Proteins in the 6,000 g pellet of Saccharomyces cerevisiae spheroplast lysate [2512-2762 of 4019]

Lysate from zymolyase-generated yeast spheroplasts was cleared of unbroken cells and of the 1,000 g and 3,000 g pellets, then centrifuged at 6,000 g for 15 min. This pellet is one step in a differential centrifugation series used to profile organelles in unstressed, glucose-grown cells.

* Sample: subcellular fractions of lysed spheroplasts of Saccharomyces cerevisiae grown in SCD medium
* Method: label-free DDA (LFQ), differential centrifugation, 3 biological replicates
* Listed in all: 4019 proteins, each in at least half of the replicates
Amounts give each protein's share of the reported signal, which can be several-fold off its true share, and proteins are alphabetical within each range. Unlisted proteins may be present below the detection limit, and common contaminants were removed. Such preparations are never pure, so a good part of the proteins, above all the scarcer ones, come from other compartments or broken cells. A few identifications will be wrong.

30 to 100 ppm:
tRNA(Thr) (cytosine(32)-N(3))-methyltransferase (ABP140): known location: cytoplasm and cytoskeleton; Assembly-complementing factor 4 (ACF4); SAGA complex subunit ADA2 (ADA2): known location: nucleus; Protein AFG1 (AFG1); Protein AIM2 (AIM2): known location: cytoplasm; Putative protease AXL1 (AXL1): known location: bud neck; Axial budding pattern protein 2 (AXL2): known location: cell membrane; Bud emergence protein 1 (BEM1): known location: cytoplasm and cytoskeleton; Protein BNI4 (BNI4); E3 ubiquitin-protein ligase BRE1 (BRE1): known location: nucleus; Transcription factor IIIB 70 kDa subunit (BRF1): known location: nucleus; F-actin capping regulator BSP1 (BSP1): known location: cytoplasm and cytoskeleton.
Protein BUR2 (BUR2): known location: nucleus; F-actin-capping protein subunit beta (CAP2): known location: cytoplasm and cytoskeleton; Cell division control protein 13 (CDC13): known location: chromosome and telomere; DNA ligase 1 (CDC9): known location: mitochondrion and nucleus; Spindle pole body-associated protein CIK1 (CIK1): known location: nucleus and cytoplasm; Ubiquinone biosynthesis monooxygenase COQ6, mitochondrial (COQ6): known location: mitochondrion; Ubiquinone biosynthesis protein COQ9, mitochondrial (COQ9): known location: mitochondrion; Homeostatic regulator of DAG (CRM2): known location: vacuole and mitochondrion; Cop9 signalosome complex subunit 12 (CSN12): known location: cytoplasm and nucleus; CDC48-associated ubiquitin-like/zinc finger protein 1 (CUZ1): known location: cytoplasm and nucleus; Phosphatase DCR2 (DCR2): known location: cytoplasm; Probable ATP-dependent RNA helicase DHR2 (DHR2): known location: nucleus and nucleolus.
DOA4-independent degradation protein 4 (DID4): known location: cytoplasm and endosome membrane; Protein DSF2 (DSF2); Chromatin modification-related protein EAF3 (EAF3): known location: nucleus; Transcription elongation factor 1 (ELF1): known location: nucleus; Elongator complex protein 4 (ELP4): known location: cytoplasm and nucleus; Epsin-5 (ENT5): known location: cytoplasm and endosome membrane; Transcription factor-like protein EUC1 (EUC1): known location: chromosome; ATP-dependent RNA helicase FAL1 (FAL1): known location: nucleus and nucleolus; Factor arrest protein 10 (FAR10): known location: membrane; 5-formyltetrahydrofolate cyclo-ligase (FAU1): known location: mitochondrion; ATP synthase assembly factor FMC1, mitochondrial (FMC1): known location: mitochondrion; Translation initiation factor eIF2B subunit alpha (GCN3): known location: cytoplasm and cytosol.
Phosphatidylglycerophosphatase GEP4, mitochondrial (GEP4): known location: mitochondrion; Protein GLC8 (GLC8); GRASP65 homolog protein 1 (GRH1): known location: cytoplasm and Golgi; Glycerol-3-phosphate dehydrogenase, mitochondrial (GUT2): known location: mitochondrion; E3 ubiquitin-protein ligase HEL2 (HEL2): known location: cytoplasm; Ino eighty subunit 1 (IES1): known location: nucleus; Ino eighty subunit 3 (IES3): known location: nucleus; Ino eighty subunit 5 (IES5): known location: nucleus; Translation initiation factor IF-2, mitochondrial (IFM1): known location: mitochondrion; mRNA stability protein IGO2 (IGO2): known location: cytoplasm and nucleus; Elongator complex protein 5 (IKI1): known location: cytoplasm and nucleus; Protein INO2 (INO2): known location: nucleus.
Inhibitory regulator protein IRA2 (IRA2): known location: cytoplasm; Benzil reductase ((S)-benzoin forming) IRC24 (IRC24); Uncharacterized protein IRC8 (IRC8): known location: membrane; Isoleucine--tRNA ligase, mitochondrial (ISM1): known location: mitochondrion; Imitation switch two complex protein 1 (ITC1): known location: nucleus; ADIPOR-like receptor IZH2 (IZH2): known location: membrane; Cell division control protein KAR1 (KAR1): known location: cytoplasm and cytoskeleton; Proline-rich protein LAS17 (LAS17); RNA polymerase-associated protein LEO1 (LEO1): known location: nucleus and nucleoplasm; Exosome complex protein LRP1 (LRP1): known location: nucleus; Transcriptional activator of sulfur metabolism MET4 (MET4): known location: nucleus; Myosin light chain 2 (MLC2): known location: bud neck.
Maintenance of mitochondrial morphology protein 1 (MMM1): known location: endoplasmic reticulum; E3 SUMO-protein ligase MMS21 (MMS21): known location: nucleus and cytoplasm; rRNA methyltransferase 1, mitochondrial (MRM1): known location: mitochondrion; Small ribosomal subunit protein uS14m (MRP2): known location: mitochondrion; Large ribosomal subunit protein mL41 (MRPL27): known location: mitochondrion; Large ribosomal subunit protein bL32m (MRPL32): known location: mitochondrion; Small ribosomal subunit protein bS16m (MRPS16): known location: mitochondrion; Mitochondrial RNA-splicing protein MRS3 (MRS3): known location: mitochondrion; Morphogenesis-related protein MSB1 (MSB1); Branchpoint-bridging protein (MSL5): known location: nucleus; Protein MSS18 (MSS18): known location: mitochondrion; Mitochondrial transcription factor 1 (MTF1): known location: mitochondrion.
Mitochondrial translation factor 2 (MTF2): known location: mitochondrion; Peptide methionine sulfoxide reductase (MXR1); Protein NAM8 (NAM8); RNA exonuclease NGL1 (NGL1): known location: mitochondrion; Na(+)/H(+) antiporter (NHA1): known location: cell membrane; GPN-loop GTPase 1 (NPA3): known location: cytoplasm; Non-structural maintenance of chromosomes element 1 (NSE1): known location: nucleus; Mediator of RNA polymerase II transcription subunit 5 (NUT1): known location: nucleus; Methyltransferase OMS1, mitochondrial (OMS1): known location: mitochondrion; Peroxisomal membrane protein PEX13 (PEX13): known location: peroxisome; Polyadenylation factor subunit 2 (PFS2): known location: nucleus; [PSI+] induction protein 2 (PIN2): known location: membrane.
DNA polymerase delta small subunit (POL31): known location: nucleus; Ribonucleases P/MRP protein subunit POP6 (POP6): known location: nucleus; U4/U6 small nuclear ribonucleoprotein PRP3 (PRP3): known location: nucleus; Protein PTI1 (PTI1): known location: nucleus; Serine/threonine-protein kinase PTK2/STK2 (PTK2): known location: nucleus and cytoplasm; Glutamine-dependent NAD(+) synthetase (QNS1); Flap endonuclease 1 (RAD27): known location: nucleus and nucleolus; Mediator of RNA polymerase II transcription subunit 14 (RGR1): known location: nucleus; Serine/threonine-protein kinase RIO2 (RIO2): known location: cytoplasm and nucleus; DNA-directed RNA polymerase III subunit RPC8 (RPC25): known location: nucleus; Exosome complex component RRP45 (RRP45): known location: cytoplasm and nucleus; Regulator of rDNA transcription protein 14 (RRT14): known location: nucleus and nucleolus.
Histone chaperone RTT106 (RTT106): known location: nucleus and chromosome; Vesicle-associated membrane protein-associated protein SCS22 (SCS22): known location: membrane; Protein phosphatase 1 regulatory subunit SDS22 (SDS22): known location: nucleus; Exocyst complex component SEC3 (SEC3); Protein transport protein SEC9 (SEC9); SIR4-interacting protein SIF2 (SIF2): known location: nucleus; Superkiller protein 3 (SKI3): known location: cytoplasm and nucleus; CRE-binding bZIP protein SKO1 (SKO1): known location: nucleus; Kinetochore protein SLK19 (SLK19): known location: chromosome and centromere; Phosphatidylinositol 4,5-bisphosphate-binding protein SLM2 (SLM2): known location: cell membrane; Uncharacterized transporter SLY41 (SLY41): known location: membrane; Transcription regulatory protein SNF6 (SNF6): known location: nucleus.
Pre-mRNA-splicing factor SNU114 (SNU114): known location: nucleus; Sorting nexin-4 (SNX4): known location: cytoplasm and cytosol; Leucine-rich repeat-containing protein SOG2 (SOG2): known location: cytoplasm; Transcription elongation factor SPT4 (SPT4): known location: nucleus and chromosome; Mediator of RNA polymerase II transcription subunit 20 (SRB2): known location: nucleus; General transcription and DNA repair factor IIH subunit SSL1 (SSL1): known location: nucleus; Protein STB3 (STB3): known location: cytoplasm; Serine/threonine-protein kinase STE20 (STE20): known location: cytoplasm and nucleus; Cystathionine beta-lyase (STR3): known location: cytoplasm and nucleus; Protein SVP26 (SVP26): known location: Golgi; Transcription factor tau 55 kDa subunit (TFC7): known location: nucleus; THO complex subunit 2 (THO2): known location: nucleus.
Mitochondrial import inner membrane translocase subunit TIM12 (TIM12): known location: mitochondrion; SUMO-conjugating enzyme UBC9 (UBC9): known location: nucleus; UBX domain-containing protein 4 (UBX4): known location: nucleus and cytoplasm; Vacuolar protein sorting-associated protein 53 (VPS53): known location: Golgi and endosome membrane; Ankyrin repeat-containing protein YCR051W (YCR051W); Uncharacterized protein YDR514C (YDR514C): known location: nucleus and mitochondrion; Guanine-nucleotide exchange factor YEL1 (YEL1): known location: cytoplasm and cell membrane; Uncharacterized protein YGL041W-A, mitochondrial (YGL041W-A): known location: mitochondrion; Damage-control phosphatase YMR027W (YMR027W); Uncharacterized protein YNL011C (YNL011C); Uncharacterized protein YNL108C (YNL108C); Uncharacterized protein YNR040W (YNR040W).
Uncharacterized protein YOL098C (YOL098C); Transmembrane protein 115 homolog (YOL107W): known location: Golgi; Uncharacterized protein YOR296W (YOR296W): known location: cytoplasm; Alkaline ceramidase YPC1 (YPC1): known location: endoplasmic reticulum; RNA annealing protein YRA2 (YRA2): known location: nucleus.

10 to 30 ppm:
Assembly chaperone of RPL4 (ACL4): known location: cytoplasm and nucleus; Altered inheritance of mitochondria protein 21 (AIM21): known location: cytoplasm and cytoskeleton; Altered inheritance rate of mitochondria protein 29 (AIM29): known location: cytoplasm; Arrestin-related trafficking adapter 3 (ALY2): known location: cytoplasm; AP-1 complex subunit mu-1-I (APM1): known location: cytoplasmic vesicle and clathrin-coated vesicle membrane; Metal homeostasis factor ATX2 (ATX2): known location: Golgi; Vacuolar amino acid transporter 6 (AVT6): known location: vacuole; Beige protein homolog 1 (BPH1): known location: cytoplasm and membrane; Bud site selection protein 3 (BUD3); Cytochrome B pre-mRNA-processing protein 2 (CBP2): known location: mitochondrion; Thymidylate synthase (CDC21): known location: nucleus; Cytochrome c oxidase assembly factor 6 (COA6): known location: cytoplasm and nucleus; Conserved oligomeric Golgi complex subunit 2 (COG2): known location: Golgi; RQC trigger complex subunit CUE3 (CUE3): known location: cytoplasm; DOCK-like protein 1 (DCK1): known location: cytoplasm and mitochondrion; Stress protein DDR48 (DDR48); Transcriptional regulatory protein DEP1 (DEP1): known location: cytoplasm and nucleus; Diacylglycerol O-acyltransferase 1 (DGA1): known location: lipid droplet and endoplasmic reticulum; E3 ubiquitin-protein ligase DMA1 (DMA1): known location: cytoplasm; Peroxiredoxin DOT5 (DOT5): known location: nucleus and chromosome; Transcriptional regulatory protein DOT6 (DOT6): known location: nucleus; DNA polymerase epsilon subunit C (DPB3): known location: nucleus.
2-(3-amino-3-carboxypropyl)histidine synthase subunit 1 (DPH1): known location: cytoplasm; 3-methyl-2-oxobutanoate hydroxymethyltransferase (ECM31); Serine/threonine-protein kinase ENV7 (ENV7): known location: vacuole; FKBP12-associated protein 1 (FAP1): known location: cytoplasm and nucleus; Pantothenate transporter FEN2 (FEN2): known location: cell membrane; Fluoride export protein 2 (FEX2/FEX1): known location: cell membrane; Pre-mRNA polyadenylation factor FIP1 (FIP1): known location: nucleus; Fatty acyl-CoA synthetase and RNA processing-associated kinase 1 (FRK1): known location: cytoplasm; GID complex subunit 9 (FYV10): known location: cytoplasm and nucleus; Translation initiation factor eIF2B subunit epsilon (GCD6): known location: cytoplasm and cytosol; Guanine nucleotide-binding protein subunit beta 2 (GPB2): known location: cytoplasm and mitochondrion; NADPH-dependent aldose reductase GRE3 (GRE3): known location: cytoplasm and nucleus; HDA1 complex subunit 2 (HDA2): known location: nucleus; SAGA complex subunit HFI1 (HFI1): known location: nucleus; Protein HIR1 (HIR1): known location: nucleus and chromosome; Protein HIR2 (HIR2): known location: nucleus and chromosome; Cytokinesis protein 2 (HOF1): known location: cytoplasm and cytoskeleton; Chromatin-remodeling ATPase INO80 (INO80): known location: nucleus; Pre-rRNA-processing protein IPI1 (IPI1): known location: nucleus; J-type co-chaperone JAC1, mitochondrial (JAC1): known location: mitochondrion; Leucine aminopeptidase 2 (LAP2): known location: cytoplasm and nucleus; U2 small nuclear ribonucleoprotein A' (LEA1): known location: nucleus.
ATP-dependent permease MDL2, mitochondrial (MDL2): known location: mitochondrion; Mediator of RNA polymerase II transcription subunit 1 (MED1): known location: nucleus; Mediator of RNA polymerase II transcription subunit 4 (MED4): known location: nucleus; DNA repair/transcription protein MET18/MMS19 (MET18): known location: nucleus; Ubiquitin-conjugating enzyme variant MMS2 (MMS2); Alpha-1,3-mannosyltransferase MNT2 (MNT2): known location: Golgi; Mitochondrial pyruvate carrier 3 (MPC3): known location: mitochondrion; Protein MPE1 (MPE1): known location: nucleus; Mitochondrial peculiar membrane protein 1 (MPM1): known location: mitochondrion; Mitochondrial RNA-splicing protein MRS4 (MRS4): known location: mitochondrion; Tyrosine--tRNA ligase, mitochondrial (MSY1): known location: mitochondrion; N-alpha-acetyltransferase NAT5 (NAT5): known location: cytoplasm; SAGA complex subunit NGG1 (NGG1): known location: nucleus; Stress response protein NST1 (NST1): known location: cytoplasm; Origin recognition complex subunit 1 (ORC1): known location: nucleus; RNA polymerase II-associated protein 1 (PAF1): known location: nucleus and nucleoplasm; Pantoate--beta-alanine ligase (PAN6): known location: cytoplasm and nucleus; Proteasome chaperone 1 (PBA1): known location: cytoplasm; Syntaxin PEP12 (PEP12): known location: membrane; Pore and endoplasmic reticulum protein of 33 kDa (PER33): known location: endoplasmic reticulum and nucleus; Glutamyl-tRNA(Gln) amidotransferase subunit B, mitochondrial (PET112): known location: mitochondrion; Peroxisomal membrane protein PEX15 (PEX15): known location: peroxisome and endoplasmic reticulum.
Transcriptional regulatory protein PHO23 (PHO23): known location: nucleus; Cyclin-dependent protein kinase PHO85 (PHO85): known location: cytoplasm and nucleus; Mitochondrial phosphate carrier protein 2 (PIC2): known location: mitochondrion; [PSI+] inducibility protein 3 (PIN3): known location: cytoplasm and nucleus; Purine nucleoside phosphorylase (PNP1); mRNA-binding protein PUF2 (PUF2): known location: cytoplasm; tRNA pseudouridine synthase 1 (PUS1): known location: nucleus; RNA-binding suppressor of PAS kinase protein 1 (RBS1): known location: cytoplasm; Transcriptional regulatory protein RCO1 (RCO1): known location: nucleus; Recyclin-1 (RCY1): known location: cytoplasm and bud neck; DNA-directed RNA polymerase II subunit RPB9 (RPB9): known location: nucleus and nucleolus; Large ribosomal subunit protein eL15B (RPL15B): known location: cytoplasm; Exosome complex component RRP4 (RRP4): known location: cytoplasm and nucleus; Exosome complex component RRP42 (RRP42): known location: cytoplasm and nucleus; Exosome complex component RRP43 (RRP43): known location: cytoplasm and nucleus; Exosome complex component RRP46 (RRP46): known location: cytoplasm and nucleus; Retrograde regulation protein 1 (RTG1): known location: nucleus; Acyl-coenzyme A diphosphatase SCS3 (SCS3): known location: endoplasmic reticulum; Succinate dehydrogenase [ubiquinone] cytochrome b small subunit, mitochondrial (SDH4): known location: mitochondrion; Exocyst complex component SEC15 (SEC15): known location: cytoplasm and cell membrane; Mediator of RNA polymerase II transcription subunit 16 (SIN4): known location: nucleus; Mitogen-activated protein kinase SLT2/MPK1 (SLT2).
Manganese transporter SMF1 (SMF1): known location: cell membrane; GPI mannosyltransferase 4 (SMP3): known location: endoplasmic reticulum; Mediator of RNA polymerase II transcription subunit 21 (SRB7): known location: nucleus; L-threo-3-hydroxyaspartate ammonia-lyase (SRY1); Transcription initiation factor IIB (SUA7): known location: nucleus; Mannosyl phosphorylinositol ceramide synthase SUR1 (SUR1): known location: membrane; Transcription initiation factor TFIID subunit 3 (TAF3): known location: nucleus; tRNA acetyltransferase TAN1 (TAN1): known location: cytoplasm and nucleus; Protein THO1 (THO1); Nuclear mRNA export protein THP1 (THP1): known location: nucleus; Mitochondrial import inner membrane translocase subunit TIM18 (TIM18): known location: mitochondrion; tRNA (uracil(54)-C(5))-methyltransferase (TRM2); tRNA (cytidine(32)/guanosine(34)-2'-O)-methyltransferase (TRM7): known location: cytoplasm; Trafficking protein particle complex II-specific subunit 65 (TRS65): known location: cytoplasm and Golgi; Vacuolar import and degradation protein 27 (VID27): known location: cytoplasm; Vacuolar protein sorting-associated protein 52 (VPS52): known location: Golgi and endosome membrane; DNA repair protein XRS2 (XRS2): known location: nucleus and chromosome; Clathrin coat assembly protein AP180A (YAP1801): known location: bud and bud neck; Uncharacterized ABC transporter ATP-binding protein YDR061W (YDR061W): known location: mitochondrion; U1 small nuclear ribonucleoprotein C (YHC1): known location: nucleus; Uncharacterized transporter YJL193W (YJL193W): known location: membrane; Uncharacterized protein YLR036C (YLR036C): known location: membrane.
Uncharacterized protein YML108W (YML108W); Uncharacterized membrane glycoprotein YNR065C (YNR065C): known location: membrane; Probable dipeptidyl peptidase 3 (YOL057W): known location: cytoplasm; Uncharacterized protein YOR385W (YOR385W): known location: cytoplasm.